== AP4S1 AP-4 complex subunit sigma-1 in Homo sapiens ==

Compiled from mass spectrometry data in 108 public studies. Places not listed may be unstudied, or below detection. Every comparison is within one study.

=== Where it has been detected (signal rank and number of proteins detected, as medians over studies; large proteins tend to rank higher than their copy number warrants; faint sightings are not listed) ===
  sperm	no. 2300 of 6800 (2 studies, 2000 to 2600)
  IMR-90 cells	no. 2700 of 7500 (1 study)
  neutrophils	no. 2500 of 5000 (1 study)
  Hs 578T cells	no. 2600 of 5500 (1 study)
  NCI-H660 cells	no. 3800 of 9500 (1 study)
  blood platelets	no. 2400 of 3700 (2 studies, 2100 to 2800)
  A549 cells	no. 3700 of 8000 (6 studies, 860 to 6100)
  T47D cells	no. 2900 of 4800 (1 study)
  A2780 cells	no. 3800 of 7600 (2 studies, 3300 to 4300)
  neurons	no. 3300 of 5800 (1 study)
  iPSC-derived dopaminergic neurons	no. 4100 of 8800 (1 study)
  double-positive cells	no. 3400 of 5800 (1 study)
  HepG2 cells	no. 4200 of 8200 (5 studies, 3000 to 5000)
  neural progenitor cells	no. 3500 of 5700 (1 study)
  A431 cells	no. 3000 of 4400 (1 study)
  BT-549 cells	no. 3200 of 4800 (1 study)
  Kasumi-1 cells	no. 3100 of 4500 (1 study)
  A549 cells (Homo sapiens with Simian adenovirus Y25 with Severe acute respiratory syndrome coronavirus 2)	no. 3800 of 6400 (1 study)
  telencephalic organoids	no. 3700 of 5900 (1 study)
  temporal cortex	no. 3500 of 5300 (1 study)
  MCF7 and T47D cells	no. 4100 of 7400 (1 study)
  peripheral blood mononuclear cells	no. 3700 of 5900 (2 studies, 3600 to 3800)
  MDA-MB-468 cells	no. 5100 of 11000 (1 study)
  monocyte-derived macrophages	no. 3700 of 5800 (1 study)
  mesangial cells	no. 4100 of 6800 (1 study)
  liver	no. 4000 of 6700 (2 studies, 3800 to 4300)
  glioblastoma	no. 4500 of 8300 (2 studies, 3700 to 5300)
  skin fibroblasts	no. 4300 of 7300 (2 studies, 3400 to 5200)
  HUVEC	no. 4700 of 8900 (2 studies, 4100 to 5300)
  lymphoma cell lines	no. 4800 of 9100 (1 study)
  leukemic stem/progenitor cells	no. 4500 of 7800 (1 study)
  mobilized peripheral blood CD34+ cells	no. 4700 of 8300 (1 study)
  PSN1 cells	no. 4900 of 8900 (1 study)
  placenta barrier model	no. 4300 of 7000 (1 study)
  MCF-7 cells	no. 4600 of 7800 (5 studies, 1400 to 5400)
  BT-474 cells	no. 4100 of 6100 (3 studies, 1700 to 4800)
  SW480 cells	no. 4800 of 8500 (3 studies, 4400 to 5500)
  T-ALL cells	no. 4500 of 7500 (1 study)
  iPSC-derived macrophages	no. 5100 of 9100 (1 study)
  aortic endothelial cells	no. 4900 of 8600 (1 study)
  A375 cells	no. 4800 of 8000 (2 studies, 4300 to 5200)
  iPSC-derived astrocytes (Homo sapiens with JC polyomavirus)	no. 4600 of 7600 (1 study)
  myocardium	no. 4100 of 6000 (1 study)
  PANC-1 cells	no. 4700 of 7800 (1 study)
  liver endothelial cells	no. 4900 of 8400 (1 study)
  umbilical vein endothelial cells	no. 4300 of 6500 (1 study)
  dermal fibroblasts	no. 4600 of 7200 (2 studies, 3500 to 5600)
  microglia	no. 4600 of 7200 (1 study)
  K562 cells	no. 4800 of 7700 (3 studies, 3500 to 5300)
  embryonic stem cells	no. 5000 of 8400 (2 studies, 4600 to 5400)
  embryoid bodies	no. 4700 of 7200 (1 study)
  VCaP cells	no. 4600 of 7100 (1 study)
  HEK293T cells	no. 5100 of 8500 (5 studies, 2400 to 6000)
  SW620 cells	no. 4700 of 7200 (1 study)
  induced pluripotent stem cells	no. 4900 of 7800 (5 studies, 4300 to 5900)
  OV81.2 cells	no. 4700 of 7200 (1 study)
  brain endothelial cells	no. 5100 of 8500 (1 study)
  left ventricle	no. 4600 of 6700 (2 studies, 4200 to 5000)
  HMy2.C1R cells	no. 5000 of 7700 (1 study)
  colorectal tumor	no. 5700 of 10000 (1 study)
  Jurkat cells	no. 4900 of 7500 (3 studies, 4300 to 5200)
  ovarian tumor	no. 5400 of 8900 (1 study)
  U2OS cells	no. 5600 of 9300 (2 studies, 4700 to 6400)
  NCI-H2030 cells	no. 5100 of 7900 (1 study)
  induced neurons	no. 5400 of 8700 (2 studies, 4000 to 6800)
  HAP1 cells	no. 5500 of 9000 (2 studies, 5500 to 5600)
  HT-29 cells	no. 5700 of 9400 (2 studies, 5300 to 6100)
  lung endothelial cells	no. 5500 of 8500 (1 study)
  LM2 cells	no. 5100 of 7400 (1 study)
  kidney endothelial cells	no. 5500 of 8500 (1 study)
  Huh7 cells	no. 5800 of 9500 (2 studies, 4600 to 7000)
  SH-SY5Y cells	no. 5800 of 9400 (4 studies, 4900 to 6400)
  endothelial colony forming cells	no. 5400 of 8300 (1 study)
  cardiac endothelial cells	no. 5600 of 8400 (1 study)
  T-REx-293 cells	no. 5800 of 8900 (1 study)
  prostate cancer cells	no. 6000 of 9600 (1 study)
  iPSC-derived cardiomyocytes	no. 5600 of 8500 (2 studies, 3900 to 7400)
  HEK293 Flp-In cells	no. 5800 of 8400 (1 study)
  LNCaP cells	no. 6000 of 8800 (1 study)

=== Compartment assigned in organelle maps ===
  cytosol, including cytoskeleton (UniProt gives Golgi)	HCC827 cells, NCI-H322 cells, U251 cells
  cytosol (UniProt gives Golgi)	NCI-H2009 cells, NCI-H727 cells

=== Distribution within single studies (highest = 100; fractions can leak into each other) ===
  MCF7 cells 100, LCC2 cells 99, HCC1954 cells 82, SK-BR-3 cells 78, down to HCC1569 cells 50
  MCF7 cells 100, HCC38 cells 78, CAL-51 cells 63, BT-20 cells 61, down to HCC1419 cells 53
  SUM185PE cells 100, MDA-MB-453 cells 89, MDA-MB-231 cells 87, HCC1937 cells 79, down to HCC1599 cells 49
  MOLM-16 cells 100, K562 cells 48, NOMO-1 cells 41

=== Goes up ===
  FBL knockdown vs scrambled control, 96 h, in cultured human cells: 1.4x (n=3)
  compound T (48 h) vs DMSO, in human LNCaP cells: 4.5x (n=3)
  long-term estrogen-deprived (LTED) vs parental, both serum-starved and unstimulated, in human MCF7 breast cancer cells: 2.2x (n=3)
  long-term estrogen-deprived (LTED) cells in their own estrogen-free medium vs parental cells in normal medium, in human MCF7 breast cancer cells: 3.7x (n=3)
  long-term estrogen deprivation vs parental regular medium, in human MCF7 breast cancer cells: 3.2x (n=3)
  day 8 vs day 0 of neuronal induction, 3D culture, in human ReNcell neural stem cells differentiated into neurons: 1.4x (n=2)
  DON vs untreated, in human U937 promonocytic cells: 1.5x (n=3)
  DON plus prostratin vs untreated, in human U937 promonocytic cells: 1.4x (n=3)

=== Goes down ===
  NS1 G184R vs NS1 G184 virus (dsRNA-binding mutant, F103/M106 background), in human A549 cells: quantified only in dsRBD mutant FM G184 (n=6)
  EBV infection (4 days) vs uninfected, in primary B cells isolated from human peripheral blood and cultured: 1.5x (n=3)
  EBV infection (7 days) vs uninfected, in primary B cells isolated from human peripheral blood and cultured: 1.4x (n=3)
  EBV infection (14 days) vs uninfected, in primary B cells isolated from human peripheral blood and cultured: 1.4x (n=3)
  EBV infection (28 days) vs uninfected, in primary B cells isolated from human peripheral blood and cultured: 1.6x (n=3)
  STBD1 siRNA knockdown vs control siRNA, in human clear cell renal cell carcinoma (ccRCC) cell line cells: 2.1x (n=3)
  chronic heat stress 39 °C for 4 days vs 37 °C, wild type, in human HEK293T cells: 2.1x (n=3)
  day 7 of differentiation vs day 0 iPSCs, in human Ff-I01 iPSCs differentiated into hepatocyte-like cells in 2D culture: 1.5x (n=3)
  day 9 of differentiation vs day 0 iPSCs, in human Ff-I01 iPSCs differentiated into hepatocyte-like cells in 2D culture: 1.6x (n=3)
  day 11 of differentiation vs day 0 iPSCs, in human Ff-I01 iPSCs differentiated into hepatocyte-like cells in 2D culture: 2.1x (n=3)
  day 13 of differentiation vs day 0 iPSCs, in human Ff-I01 iPSCs differentiated into hepatocyte-like cells in 2D culture: 2.1x (n=3); this study has 2 more such comparisons
  LNCaP prostate cancer cells vs benign RWPE-1 cells, both in MEM, in human LNCaP prostate cancer cells vs human RWPE-1 benign prostate epithelial cells: 1.6x (n=3)
  co-culture with neural progenitor cells vs spheroids alone, in human MCF-7 breast cancer cells FACS-sorted from 3D spheroids: 1.4x (n=4)
  reconditioning with whole blood vs decellularized, in tissue-engineered human veins: 1.4x (n=15)

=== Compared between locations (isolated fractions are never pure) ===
  nucleus vs cytosol, resting cells, in Homo sapiens CD4+ T cells: 3.6x lower (n=3)
  membrane/organelle fraction vs cytosol, resting cells, in Homo sapiens CD4+ T cells: 3.1x lower (n=3)